**LOC100383653 – Chaperone protein ClpD chloroplastic, Zea mays**

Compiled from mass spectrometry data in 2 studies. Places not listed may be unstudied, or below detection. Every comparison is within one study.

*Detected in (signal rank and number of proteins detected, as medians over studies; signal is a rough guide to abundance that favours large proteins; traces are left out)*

  leaf  #1100 of 1700 (1 study)

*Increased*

  PEG osmotic stress vs control in tolerant line [leaves of popcorn maize seedlings of the osmotic-tolerant inbred line 1824-2]: 2.3× (n=3)

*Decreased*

  PEG osmotic stress vs control in sensitive line [leaves of popcorn maize seedlings of the osmotic-sensitive inbred line 1877-3]: quantified only in Sensitive control (n=3)